**Os02g0125100 – Os02g0125100 protein, Oryza sativa**

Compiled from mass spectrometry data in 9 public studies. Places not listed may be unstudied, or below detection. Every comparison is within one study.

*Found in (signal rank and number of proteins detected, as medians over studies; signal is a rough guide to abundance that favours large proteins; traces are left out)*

• seed — rank 320 of 6000 (1 study)
• seedling — rank 440 of 4200 (1 study)
• leaf — rank 720 of 7500 (5 studies, 510 to 1500)
• shoot (Oryza sativa with Rhizoctonia solani) — rank 690 of 4300 (1 study)
• shoot — rank 750 of 4300 (1 study)
• cultured cells — rank 560 of 1900 (1 study)

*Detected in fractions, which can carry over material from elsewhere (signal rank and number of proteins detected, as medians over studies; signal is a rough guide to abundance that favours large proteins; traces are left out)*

• mature grain, starch granules — rank 130 of 1200 (1 study)

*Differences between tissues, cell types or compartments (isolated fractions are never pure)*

• seed vs leaf — Oryza sativa — 2-fold higher (n=3)